Mus musculus Glycogen phosphorylase, liver form (Pygl) (entries 1 to 164 of 328)

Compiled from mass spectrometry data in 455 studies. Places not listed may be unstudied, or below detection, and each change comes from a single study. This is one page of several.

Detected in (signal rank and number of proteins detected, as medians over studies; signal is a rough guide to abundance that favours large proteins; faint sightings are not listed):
- lung neutrophils; rank 38 of 4000 (2 studies, 29 to 47)
- bone marrow neutrophils; rank 42 of 3700 (4 studies, 28 to 130)
- monocytic MDSCs; rank 39 of 1900 (1 study)
- lens fiber cells; rank 50 of 2300 (1 study)
- adipose tissue; rank 99 of 6500 (1 study)
- T-cell blasts; rank 83 of 4100 (1 study)
- alveolar macrophages; rank 85 of 4000 (1 study)
- nucleus pulposus; rank 96 of 4300 (1 study)
- synovial fluid; rank 69 of 2000 (1 study)
- liver; rank 110 of 4300 (98 studies, middle half 46 to 170)
- blood basophils; rank 120 of 3700 (1 study)
- peritoneal macrophages; rank 170 of 6800 (1 study)
- peritoneal exudate cells; rank 150 of 4700 (1 study)
- bone marrow-derived dendritic cells (Mus musculus with Murine coronavirus); rank 120 of 2600 (1 study)
- myeloid-derived suppressor cells; rank 43 of 340 (1 study)
- blood myeloid cells; rank 190 of 6000 (1 study)
- hepatocytes; rank 170 of 3600 (6 studies, 55 to 800)
- brown adipose tissue; rank 170 of 3800 (12 studies, middle half 80 to 220)
- peritoneal mast cells; rank 200 of 4700 (1 study)
- preosteoclasts; rank 220 of 5600 (1 study)
- Hoxb8-derived neutrophils; rank 200 of 3900 (1 study)
- bone marrow myeloid cells; rank 60 of 300 (1 study)
- alveolar type 2 cells; rank 230 of 3700 (1 study)
- lineage-negative bone marrow cells; rank 260 of 4000 (1 study)
- bone marrow monocytes; rank 270 of 4100 (1 study)
- kidney abscess (Mus musculus with Staphylococcus aureus); rank 200 of 2100 (1 study)
- AML cells; rank 330 of 5600 (1 study)
- lung fibroblasts; rank 380 of 7100 (1 study)
- bone marrow-derived dendritic cells; rank 260 of 2900 (2 studies, 140 to 370)
- spinal cord macrophages; rank 460 of 8400 (1 study)
- cornea; rank 170 of 1000 (2 studies, 130 to 210)
- bone marrow; rank 280 of 2600 (5 studies, 220 to 550)
- primary hepatocytes; rank 400 of 4900 (2 studies, 98 to 700)
- saliva; rank 310 of 2700 (1 study)
- calvaria; rank 410 of 4600 (1 study)
- leukemia stem cells; rank 500 of 6100 (2 studies, 240 to 760)
- forearm bone; rank 510 of 6400 (1 study)
- bronchoalveolar lavage fluid; rank 280 of 1900 (2 studies, 280 to 290)
- abscess interface (Mus musculus with Staphylococcus aureus); rank 330 of 2200 (1 study)
- hippocampal neurons; rank 650 of 8000 (1 study)
- pelvis; rank 600 of 6100 (1 study)
- tear fluid; rank 280 of 1300 (2 studies, 160 to 390)
- femur; rank 630 of 6200 (1 study)
- cornea (Mus musculus with Homo sapiens); rank 230 of 830 (1 study)
- epididymal white adipose tissue; rank 600 of 4800 (5 studies, 170 to 1200)
- blood progenitor cells; rank 820 of 8300 (1 study)
- splenic red pulp macrophages; rank 730 of 6400 (1 study)
- bone marrow inflammatory monocytes; rank 790 of 6700 (1 study)
- cultured microglia; rank 890 of 7000 (1 study)
- subcutaneous white adipose tissue; rank 850 of 6100 (3 studies, 830 to 880)
- subcutaneous adipose tissue; rank 860 of 6200 (2 studies, 500 to 1200)
- Hoxb8-derived macrophages; rank 800 of 5100 (2 studies, 780 to 820)
- gonadal adipose tissue; rank 920 of 6400 (1 study)
- back skin; rank 690 of 3600 (1 study)
- preMegE bone marrow progenitors; rank 750 of 4200 (1 study)
- forepaw; rank 730 of 3500 (1 study)
- spermatogonia; rank 970 of 5900 (2 studies, 940 to 1000)
- visceral adipose tissue; rank 1000 of 6300 (2 studies, 430 to 1600)
- bone marrow-derived macrophages; rank 840 of 4300 (12 studies, middle half 480 to 1100)
- preCFU-E bone marrow progenitors; rank 860 of 4400 (1 study)
- thoracic aorta; rank 900 of 4400 (2 studies, 490 to 1300)
- sperm; rank 920 of 4600 (2 studies, 480 to 1400)
- liver-recruited macrophages; rank 930 of 4600 (1 study)
- colon (Mus musculus with Citrobacter rodentium); rank 960 of 4700 (1 study)
- colon tuft cells; rank 400 of 830 (1 study)
- cytotoxic T cells; rank 1200 of 6800 (3 studies, 740 to 2000)
- gonadal white adipose tissue; rank 470 of 1000 (1 study)
- T cells; rank 1300 of 7400 (1 study)
- tibialis anterior muscle; rank 630 of 1900 (1 study)
- thymus; rank 1300 of 7900 (2 studies, 680 to 1900)
- pericytes; rank 1100 of 5000 (1 study)
- aorta; rank 920 of 3600 (3 studies, 760 to 1300)
- ovary; rank 1300 of 6900 (2 studies, 890 to 1700)
- skeletal muscle; rank 1000 of 4200 (6 studies, 59 to 3500)
- lung; rank 1300 of 5700 (18 studies, middle half 660 to 1800)
- nucleus accumbens; rank 1200 of 5400 (1 study)
- cecal contents (microbial community with Mus musculus); rank 720 of 1800 (1 study)
- ear dermis; rank 780 of 2000 (1 study)
- γδT17 cells; rank 1400 of 6100 (1 study)
- liver sinusoidal endothelial cells; rank 1500 of 6500 (1 study)
- colon; rank 1600 of 7500 (5 studies, 1300 to 2600)
- mast cells; rank 1500 of 6600 (1 study)
- heart infarct border zone; rank 1000 of 2900 (1 study)
- primary neurons; rank 1800 of 9200 (1 study)
- heart; rank 1300 of 4800 (14 studies, middle half 760 to 2700)
- macrophages; rank 1400 of 5500 (2 studies, 940 to 1900)
- paw skin; rank 1600 of 6900 (2 studies, 1500 to 1700)
- spleen; rank 1600 of 7000 (10 studies, middle half 1300 to 2000)
- forebrain; rank 1700 of 7600 (1 study)
- back skin dermis; rank 860 of 1900 (1 study)
- cardiomyocytes; rank 1500 of 5500 (3 studies, 320 to 2300)
- midbrain; rank 1500 of 5100 (1 study)
- diaphragm; rank 1600 of 6100 (1 study)
- tendon; rank 1100 of 3000 (2 studies, 730 to 1500)
- mammary xenograft tumor (Homo sapiens with Mus musculus); rank 1900 of 8100 (1 study)
- microglia; rank 1800 of 6500 (6 studies, 660 to 3900)
- heart left ventricle; rank 1400 of 3900 (4 studies, 950 to 1900)
- anterior presomitic mesoderm; rank 2000 of 7500 (1 study)
- somites; rank 2000 of 7500 (1 study)
- Neuro-2a cells; rank 1900 of 6900 (3 studies, 1800 to 5200)
- bone marrow-derived macrophages (Mus musculus with Mycobacterium avium); rank 1100 of 2100 (1 study)
- cortical astrocytes; rank 1900 of 6500 (1 study)
- dorsal root ganglion macrophages; rank 1000 of 1900 (1 study)
- lung tumor; rank 1700 of 5000 (2 studies)
- granulosa cells; rank 1400 of 3200 (1 study)
- kidney; rank 1800 of 5200 (19 studies, middle half 1100 to 2300)
- rectus femoris muscle; rank 1300 of 2700 (1 study)
- striatum; rank 2000 of 6100 (6 studies, 380 to 3000)
- blood plasma; rank 960 of 1400 (3 studies, 330 to 1600)
- stomach; rank 2300 of 7700 (3 studies, 1600 to 3000)
- cortical thymic epithelial cells; rank 1400 of 2900 (1 study)
- posterior presomitic mesoderm; rank 2300 of 7400 (1 study)
- hypothalamus; rank 2300 of 7100 (3 studies, 2200 to 4200)
- astrocytes; rank 2200 of 6800 (2 studies, 1300 to 3200)
- gastrocnemius muscle; rank 1800 of 4100 (3 studies, 640 to 3200)
- left ventricle; rank 2000 of 5100 (2 studies, 820 to 3100)
- neural retina; rank 2200 of 6200 (2 studies, 1400 to 3100)
- pulmonary artery smooth muscle cells; rank 1300 of 2200 (1 study)
- neuroblastoma tumor; rank 2600 of 8200 (2 studies, 2300 to 2800)
- kidney cortex; rank 1200 of 1800 (1 study)
- osteoclasts; rank 1700 of 3400 (1 study)
- Hoxb8 progenitor cells; rank 2000 of 4800 (1 study)
- skin; rank 1500 of 2700 (3 studies, 1500 to 2500)
- sciatic nerve; rank 1700 of 3300 (3 studies, 1600 to 2200)
- NSC-34 cells; rank 2300 of 6300 (1 study)
- dorsal root ganglion; rank 2400 of 6600 (2 studies, 1800 to 3000)
- reticulocytes; rank 1500 of 2500 (1 study)
- cortical GFP-negative cells; rank 1900 of 3900 (2 studies, 1900 to 2000)
- thalamus; rank 2900 of 8800 (1 study)
- brain endothelial cells; rank 2500 of 6400 (2 studies, 1500 to 3500)
- pancreas; rank 2700 of 7400 (2 studies, 1900 to 3600)
- reprogrammed hepatocytes; rank 2000 of 3800 (1 study)
- late 1-cell embryo; rank 2300 of 5200 (2 studies)
- spinal cord; rank 2400 of 5400 (2 studies, 290 to 4500)
- cardiac outflow tract; rank 2600 of 6200 (1 study)
- retina; rank 2200 of 4800 (7 studies, 1200 to 3700)
- cecum; rank 2100 of 4200 (1 study)
- hematopoietic progenitor cells; rank 2700 of 6600 (1 study)
- tenocytes; rank 2600 of 6200 (1 study)
- brain; rank 2600 of 6000 (19 studies, middle half 2200 to 3300)
- testis; rank 2900 of 7800 (4 studies, 380 to 4700)
- peripheral nerve; rank 1800 of 2900 (1 study)
- cortical cultures (Mus musculus with Human alphaherpesvirus 1); rank 2200 of 4100 (1 study)
- fetal liver HSPCs; rank 2100 of 3800 (1 study)
- lymph node T cells; rank 2900 of 7000 (1 study)
- small intestine; rank 2700 of 6000 (2 studies, 2400 to 3000)
- gonadal white adipocytes; rank 3100 of 7600 (1 study)
- quadriceps muscle; rank 2300 of 4200 (2 studies, 1000 to 3600)
- proximal colon; rank 2800 of 5900 (1 study)
- pancreatic islets; rank 3400 of 8500 (2 studies, 2200 to 4600)
- hippocampus; rank 2800 of 5600 (12 studies, middle half 2300 to 3600)
- colon epithelial cells; rank 3100 of 6800 (3 studies, 2800 to 4500)
- kidney tubules; rank 2900 of 6100 (2 studies, 2600 to 3300)
- late 2-cell embryo; rank 2800 of 5200 (2 studies, 2600 to 2900)
- ileum; rank 3000 of 6100 (1 study)
- distal colon; rank 3000 of 6000 (1 study)
- right atrium; rank 2900 of 5500 (2 studies, 2800 to 3000)
- cortical neurons; rank 2900 of 5400 (3 studies, 1300 to 2900)
- large intestine; rank 3300 of 7300 (1 study)
- CD8+ T cells; rank 3400 of 7100 (5 studies, 530 to 4000)
- MII oocytes; rank 2900 of 5200 (2 studies, 2900 to 3000)
- prefrontal cortex; rank 3200 of 6200 (3 studies, 2100 to 4200)
- glomerulus; rank 3000 of 5100 (2 studies, 1900 to 4000)
- intestine; rank 3300 of 6200 (2 studies, 2200 to 4400)